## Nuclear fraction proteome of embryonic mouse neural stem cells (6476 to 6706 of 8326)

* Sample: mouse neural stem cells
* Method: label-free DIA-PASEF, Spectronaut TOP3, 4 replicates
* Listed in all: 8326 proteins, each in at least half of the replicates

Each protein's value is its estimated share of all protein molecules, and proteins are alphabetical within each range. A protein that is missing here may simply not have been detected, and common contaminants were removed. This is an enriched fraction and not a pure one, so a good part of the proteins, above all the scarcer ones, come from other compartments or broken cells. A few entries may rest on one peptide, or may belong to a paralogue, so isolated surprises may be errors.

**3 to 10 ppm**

| symbol | protein name | usual location |
| --- | --- | --- |
| Abcb6 | ATP-binding cassette sub-family B member 6 | cell membrane and mitochondrion |
| Abcd4 | Lysosomal cobalamin transporter ABCD4 | endoplasmic reticulum and lysosome |
| Abhd11 | sn-1-specific diacylglycerol lipase ABHD11 | mitochondrion |
| Abraxas2 | BRISC complex subunit Abraxas 2 | cytoplasm and nucleus |
| Acbd6 | Acyl-CoA-binding domain-containing protein 6 | cytoplasm and nucleus |
| Akt1 | RAC-alpha serine/threonine-protein kinase | cytoplasm and nucleus |
| Anpep | Aminopeptidase N | cell membrane |
| Apcdd1 | Protein APCDD1 | cell membrane |
| Arhgap32 | Rho GTPase-activating protein 32 | postsynaptic density and cell projection |
| Arsb | Arylsulfatase B | lysosome and cell surface |
| Arv1 | Protein ARV1 | endoplasmic reticulum |
| Atg2b | Autophagy-related protein 2 homolog B | preautophagosomal structure membrane and lipid droplet |
| Atp9b | Probable phospholipid-transporting ATPase IIB | Golgi |
| Atrip | ATR-interacting protein | nucleus |
| Atrnl1 | Attractin-like protein 1 | cell membrane |
| B4galt5 | Beta-1,4-galactosyltransferase 5 | Golgi |
| Bbs1 | BBSome complex member BBS1 | cell projection and cilium membrane |
| Bles03 | UPF0696 protein C11orf68 homolog |  |
| Brip1 | Fanconi anemia group J protein homolog | nucleus and cytoplasm |
| Btbd1 | BTB/POZ domain-containing protein 1 | cytoplasm |
| Cacnb2 | Voltage-dependent L-type calcium channel subunit beta-2 | cell membrane and sarcolemma |
| Ccdc92 | Coiled-coil domain-containing protein 92 | cytoplasm and cytoskeleton |
| Cdc42bpa | Serine/threonine-protein kinase MRCK alpha | cytoplasm and cell projection |
| Cdc42ep1 | Cdc42 effector protein 1 | endomembrane system and cytoplasm |
| Cep112 | Centrosomal protein of 112 kDa | cytoplasm and cytoskeleton |
| Cep162 | Centrosomal protein of 162 kDa | cytoplasm and cytoskeleton |
| Chka | Choline kinase alpha | cytoplasm and cytosol |
| Chuk | Inhibitor of nuclear factor kappa-B kinase subunit alpha | cytoplasm and nucleus |
| Ciao2a | Cytosolic iron-sulfur assembly component 2A | cytoplasm |
| Cks1b | Cyclin-dependent kinases regulatory subunit 1 |  |
| Clk1 | Dual specificity protein kinase CLK1 | nucleus |
| Clmn | Calmin | membrane and cytoplasm |
| Cntln | Centlein | cytoplasm and cytoskeleton |
| Cntrob | Centrobin | cytoplasm and cytoskeleton |
| Cog3 | Conserved oligomeric Golgi complex subunit 3 | Golgi |
| Cox11 | Cytochrome c oxidase assembly protein COX11, mitochondrial | mitochondrion |
| Cox4i2 | Cytochrome c oxidase subunit 4 isoform 2, mitochondrial | mitochondrion |
| Cpap | Centrosomal P4.1-associated protein | cytoplasm and cytoskeleton |
| Cplx2 | Complexin-2 | cytoplasm and cytosol |
| Csgalnact2 | Chondroitin sulfate N-acetylgalactosaminyltransferase 2 | Golgi |
| Cuedc1 | CUE domain-containing protein 1 |  |
| Ddah1 | N(G),N(G)-dimethylarginine dimethylaminohydrolase 1 |  |
| Ddb2 | DNA damage-binding protein 2 | nucleus and chromosome |
| Ddx59 | Probable ATP-dependent RNA helicase DDX59 | cytoplasm and nucleus |
| Dgkz | Diacylglycerol kinase zeta | nucleus and cytoplasm |
| Dhdh | Trans-1,2-dihydrobenzene-1,2-diol dehydrogenase |  |
| Dpp7 | Dipeptidyl peptidase 2 | lysosome and cytoplasmic vesicle |
| Dtx3 | Probable E3 ubiquitin-protein ligase DTX3 | cytoplasm |
| Echdc2 | Enoyl-CoA hydratase domain-containing protein 2, mitochondrial | mitochondrion |
| Edil3 | EGF-like repeat and discoidin I-like domain-containing protein 3 | secreted |
| Eif2ak4 | eIF-2-alpha kinase GCN2 | cytoplasm |
| Eno3 | Beta-enolase | cytoplasm |
| Epg5 | Ectopic P granules protein 5 homolog | cytoplasm and perinuclear region |
| Epha2 | Ephrin type-A receptor 2 | cell membrane and cell projection |
| Eppk1 | Epiplakin | cytoplasm and cytoskeleton |
| Espl1 | Separin | cytoplasm and nucleus |
| Evc | EvC complex member EVC | cell membrane and cytoplasm |
| F11 | Coagulation factor XI | secreted |
| F2r | Proteinase-activated receptor 1 | cell membrane |
| F8a1 | 40-kDa huntingtin-associated protein | cytoplasm and nucleus |
| Fam241a | Uncharacterized protein FAM241A | membrane |
| Fbxl6 | F-box/LRR-repeat protein 6 |  |
| Fez2 | Fasciculation and elongation protein zeta-2 |  |
| Fgd5 | FYVE, RhoGEF and PH domain-containing protein 5 | cytoplasm and cytoskeleton |
| Fnta | Protein farnesyltransferase/geranylgeranyltransferase type-1 subunit alpha |  |
| Fntb | Protein farnesyltransferase subunit beta |  |
| Foxred1 | FAD-dependent oxidoreductase domain-containing protein 1 | mitochondrion |
| Fsip2 | Fibrous sheath-interacting protein 2 |  |
| Fzd8 | Frizzled-8 | membrane and Golgi |
| Gas8 | Dynein regulatory complex subunit 4 | cytoplasm and cytoskeleton |
| Gba2 | Non-lysosomal glucosylceramidase | endoplasmic reticulum and Golgi |
| Gclc | Glutamate--cysteine ligase catalytic subunit |  |
| Gemin2 | Gem-associated protein 2 | nucleus and gem |
| Gfus | GDP-L-fucose synthase |  |
| Glmn | Glomulin |  |
| Gmppa | Mannose-1-phosphate guanylyltransferase regulatory subunit alpha | cytoplasm |
| Gmppb | Mannose-1-phosphate guanylyltransferase catalytic subunit beta | cytoplasm |
| Gpn1 | GPN-loop GTPase 1 | cytoplasm and nucleus |
| Gpn3 | GPN-loop GTPase 3 |  |
| Grip1 | Glutamate receptor-interacting protein 1 | membrane and cytoplasmic vesicle |
| Grk5 | G protein-coupled receptor kinase 5 | cytoplasm and nucleus |
| Gtpbp3 | 5-taurinomethyluridine-[tRNA] synthase subunit GTPB3, mitochondrial | mitochondrion |
| Gzf1 | GDNF-inducible zinc finger protein 1 | nucleus and cytoplasm |
| Hddc2 | 5'-deoxynucleotidase HDDC2 |  |
| Hectd2 | Probable E3 ubiquitin-protein ligase HECTD2 |  |
| Hectd3 | E3 ubiquitin-protein ligase HECTD3 | cytoplasm and perinuclear region |
| Hivep1 | Zinc finger protein 40 | nucleus |
| Hrob | Homologous recombination OB-fold protein | nucleus and chromosome |
| Hs6st2 | Heparan-sulfate 6-O-sulfotransferase 2 | membrane |
| Iah1 | Isoamyl acetate-hydrolyzing esterase 1 homolog |  |
| Ifrd1 | Interferon-related developmental regulator 1 |  |
| Inpp4a | Inositol polyphosphate-4-phosphatase type I A | early endosome membrane and recycling endosome membrane |
| Ipo13 | Importin-13 | cytoplasm and nucleus |
| Itga4 | Integrin alpha-4 | membrane |
| Itpk1 | Inositol-tetrakisphosphate 1-kinase |  |
| Kctd10 | BTB/POZ domain-containing adapter for CUL3-mediated RhoA degradation protein 3 | nucleus |
| Kiaa2013 | Uncharacterized protein KIAA2013 | membrane |
| Kif1b | Kinesin-like protein KIF1B | cytoplasm and cytoskeleton |
| Kit | Mast/stem cell growth factor receptor Kit | cell membrane and cytoplasm |
| Lca5 | Lebercilin | cytoplasm and cytoskeleton |
| Lhx9 | LIM/homeobox protein Lhx9 | nucleus |
| Lrrc8b | Volume-regulated anion channel subunit LRRC8B | cell membrane and endoplasmic reticulum |
| Manea | Glycoprotein endo-alpha-1,2-mannosidase | Golgi |
| Mapkapk2 | MAP kinase-activated protein kinase 2 | cytoplasm and nucleus |
| Mast1 | Microtubule-associated serine/threonine-protein kinase 1 | cell membrane and cytoplasm |
| Mb21d2 | Nucleotidyltransferase MB21D2 |  |
| Mecom | Histone-lysine N-methyltransferase MECOM | nucleus and cytoplasm |
| Mgme1 | Mitochondrial genome maintenance exonuclease 1 | mitochondrion |
| Mib2 | E3 ubiquitin-protein ligase MIB2 | cytoplasm and endosome |
| Mpv17 | Mitochondrial inner membrane protein Mpv17 | mitochondrion |
| Mrm3 | rRNA methyltransferase 3, mitochondrial | mitochondrion |
| Mrpl10 | Large ribosomal subunit protein uL10m | mitochondrion |
| Mrpl52 | Large ribosomal subunit protein mL52 | mitochondrion |
| Mterf2 | Transcription termination factor 2, mitochondrial | mitochondrion |
| Mtf1 | Metal regulatory transcription factor 1 | nucleus and cytoplasm |
| Mtmr12 | Myotubularin-related protein 12 | cytoplasm and sarcoplasmic reticulum |
| Mtmr7 | Phosphatidylinositol-3-phosphate phosphatase MTMR7 | cytoplasm and endomembrane system |
| Mxi1 | Max-interacting protein 1 | nucleus |
| Mynn | Myoneurin | nucleus |
| Myo19 | Unconventional myosin-XIX | mitochondrion and cytoplasm |
| Mzt1 | Mitotic-spindle organizing protein 1 | cytoplasm and cytoskeleton |
| Ncam2 | Neural cell adhesion molecule 2 | cell membrane |
| Ndfip1 | NEDD4 family-interacting protein 1 | endosome membrane and Golgi |
| Net1 | Neuroepithelial cell-transforming gene 1 protein | cytoplasm and nucleus |
| Nfatc4 | Nuclear factor of activated T-cells, cytoplasmic 4 | cytoplasm and nucleus |
| Nicn1 | Nicolin-1 | nucleus |
| Nos3 | Nitric oxide synthase 3 | membrane and caveola |
| Nphp1 | Nephrocystin-1 | cell junction and adherens junction |
| Nr3c1 | Glucocorticoid receptor | cytoplasm and nucleus |
| Nuak1 | NUAK family SNF1-like kinase 1 | nucleus and cytoplasm |
| Odc1 | Ornithine decarboxylase |  |
| Oip5 | Protein Mis18-beta | nucleus and chromosome |
| Otulin | Ubiquitin thioesterase otulin | cytoplasm |
| Paat | ATPase PAAT | cytoplasm and mitochondrion |
| Paox | Peroxisomal N(1)-acetyl-spermine/spermidine oxidase | peroxisome and cytoplasm |
| Pdlim4 | PDZ and LIM domain protein 4 | cytoplasm and cytoskeleton |
| Pea15 | Astrocytic phosphoprotein PEA-15 | cytoplasm |
| Pick1 | PRKCA-binding protein | cytoplasm and perinuclear region |
| Pip4k2a | Phosphatidylinositol 5-phosphate 4-kinase type-2 alpha | cell membrane and nucleus |
| Pir | Pirin | nucleus and cytoplasm |
| Pja1 | E3 ubiquitin-protein ligase Praja-1 |  |
| Pla2g15 | Lysosomal phospholipase A and acyltransferase | secreted and lysosome |
| Poc5 | Centrosomal protein POC5 | cytoplasm and cytoskeleton |
| Poglut3 | Protein O-glucosyltransferase 3 | endoplasmic reticulum |
| Ppp1r13b | Apoptosis-stimulating of p53 protein 1 | cytoplasm and nucleus |
| Prdm8 | PR domain zinc finger protein 8 | nucleus |
| Prkag1 | 5'-AMP-activated protein kinase subunit gamma-1 |  |
| Prkd1 | Serine/threonine-protein kinase D1 | cytoplasm and cell membrane |
| Prrx2 | Paired mesoderm homeobox protein 2 | nucleus |
| Prxl2b | Prostamide/prostaglandin F synthase | cytoplasm and cytosol |
| Psmb7 | Proteasome subunit beta type-7 | cytoplasm and nucleus |
| Ptcd1 | Pentatricopeptide repeat-containing protein 1, mitochondrial | mitochondrion |
| Ptprm | Receptor-type tyrosine-protein phosphatase mu | cell membrane |
| Pwwp3b | PWWP domain-containing DNA repair factor 3B |  |
| Pxn | Paxillin | cytoplasm and cytoskeleton |
| Q8C4P0 | Uncharacterized protein KIAA1958 homolog |  |
| Qtrt2 | Queuine tRNA-ribosyltransferase accessory subunit 2 | cytoplasm and mitochondrion |
| R3hcc1 | R3H and coiled-coil domain-containing protein 1 |  |
| R3hdm4 | R3H domain-containing protein 4 | nucleus |
| Ranbp6 | Ran-binding protein 6 | cytoplasm and nucleus |
| Rbak | RB-associated KRAB zinc finger protein | nucleus |
| Rbbp9 | Serine hydrolase RBBP9 |  |
| Rex1bd | Required for excision 1-B domain-containing protein |  |
| Rhobtb3 | Rho-related BTB domain-containing protein 3 | Golgi |
| Ric8b | Chaperone Ric-8B | cytoplasm and cell cortex |
| Rictor | Rapamycin-insensitive companion of mTOR | cell membrane and endoplasmic reticulum |
| Rimklb | Beta-citrylglutamate synthase B | cytoplasm |
| Rims3 | Regulating synaptic membrane exocytosis protein 3 | synapse |
| Rnpep | Aminopeptidase B | secreted |
| Robo3 | Roundabout homolog 3 | membrane |
| Rpap2 | Putative RNA polymerase II subunit B1 CTD phosphatase Rpap2 | cytoplasm and nucleus |
| Rpgr | X-linked retinitis pigmentosa GTPase regulator | Golgi and cytoplasm |
| Rplp1 | Large ribosomal subunit protein P1 |  |
| Rps6ka2 | Ribosomal protein S6 kinase alpha-2 | nucleus and cytoplasm |
| Sall4 | Sal-like protein 4 | cytoplasm and nucleus |
| Scrn2 | Secernin-2 |  |
| Sdf4 | 45 kDa calcium-binding protein | Golgi |
| Sesn3 | Sestrin-3 | cytoplasm |
| Setd1b | Histone-lysine N-methyltransferase SETD1B | nucleus and chromosome |
| Sgce | Epsilon-sarcoglycan | cell membrane and sarcolemma |
| Sidt2 | SID1 transmembrane family member 2 | lysosome and cell membrane |
| Slc16a13 | Monocarboxylate transporter 13 | Golgi and cell membrane |
| Slc23a2 | Solute carrier family 23 member 2 | cell membrane |
| Slc30a5 | Proton-coupled zinc antiporter SLC30A5 | Golgi and cytoplasmic vesicle |
| Slc30a6 | Zinc transporter 6 | Golgi |
| Slc7a6os | Probable RNA polymerase II nuclear localization protein SLC7A6OS | cytoplasm and nucleus |
| Slc9a1 | Sodium/hydrogen exchanger 1 | cell membrane and basolateral cell membrane |
| Slmap | Sarcolemmal membrane-associated protein | cell membrane and sarcolemma |
| Smg5 | Nonsense-mediated mRNA decay factor SMG5 | cytoplasm and nucleus |
| Smg9 | Nonsense-mediated mRNA decay factor SMG9 |  |
| Smpd1 | Sphingomyelin phosphodiesterase | lysosome and lipid droplet |
| Smug1 | Single-strand selective monofunctional uracil DNA glycosylase | nucleus |
| Snx13 | Sorting nexin-13 | early endosome membrane |
| Snx16 | Sorting nexin-16 | early endosome membrane and late endosome membrane |
| Sox13 | Transcription factor SOX-13 | nucleus and cytoplasm |
| Srebf1 | Sterol regulatory element-binding protein 1 | endoplasmic reticulum and Golgi |
| Srgap1 | SLIT-ROBO Rho GTPase-activating protein 1 |  |
| Ssna1 | Microtubule nucleation factor SSNA1 | nucleus and cytoplasm |
| Stat3 | Signal transducer and activator of transcription 3 | cytoplasm and nucleus |
| Stx2 | Syntaxin-2 | membrane |
| Tango6 | Transport and Golgi organization protein 6 homolog | membrane |
| Tbcel | Tubulin-specific chaperone cofactor E-like protein | cytoplasm and cytoskeleton |
| Tm7sf2 | Delta(14)-sterol reductase TM7SF2 | endoplasmic reticulum and microsome membrane |
| Tmco6 | Transmembrane and coiled-coil domain-containing protein 6 | membrane |
| Tmem168 | Transmembrane protein 168 | nucleus |
| Tmem17 | Transmembrane protein 17 | cell projection and cilium membrane |
| Togaram1 | TOG array regulator of axonemal microtubules protein 1 | cell projection and cilium |
| Trappc9 | Trafficking protein particle complex subunit 9 | Golgi and endoplasmic reticulum |
| Trim26 | Tripartite motif-containing protein 26 | cytoplasm and nucleus |
| Trim46 | Tripartite motif-containing protein 46 | cell projection and axon |
| Trmt6 | tRNA (adenine(58)-N(1))-methyltransferase non-catalytic subunit TRM6 | nucleus |
| Tsc1 | Hamartin | lysosome and cytoplasm |
| Tsc2 | Tuberin | lysosome and cytoplasm |
| Tsen2 | tRNA-splicing endonuclease subunit Sen2 | nucleus and nucleolus |
| Tsnax | Translin-associated protein X | cytoplasm and perinuclear region |
| Ttpal | Alpha-tocopherol transfer protein-like |  |
| Tut1 | Speckle targeted PIP5K1A-regulated poly(A) polymerase | nucleus and nucleolus |
| Tut7 | Terminal uridylyltransferase 7 | cytoplasm |
| Txndc17 | Thioredoxin domain-containing protein 17 | cytoplasm |
| Tyro3 | Tyrosine-protein kinase receptor TYRO3 | cell membrane |
| Ubl7 | Ubiquitin-like protein 7 |  |
| Unc13b | Protein unc-13 homolog B | cytoplasm and membrane |
| Usb1 | U6 snRNA phosphodiesterase 1 | nucleus |
| Wdr13 | WD repeat-containing protein 13 | nucleus |
| Yrdc | Threonylcarbamoyl-AMP synthase | cytoplasm and mitochondrion |
| Zbtb11 | Zinc finger and BTB domain-containing protein 11 | nucleus and nucleolus |
| Zdhhc18 | Palmitoyltransferase ZDHHC18 | Golgi |
| Zdhhc20 | Palmitoyltransferase ZDHHC20 | Golgi and cell membrane |
| Zmat5 | Zinc finger matrin-type protein 5 | nucleus |
| Znf410 | Zinc finger protein 410 | nucleus and chromosome |
| Zswim8 | Zinc finger SWIM domain-containing protein 8 | cytoplasm and cytosol |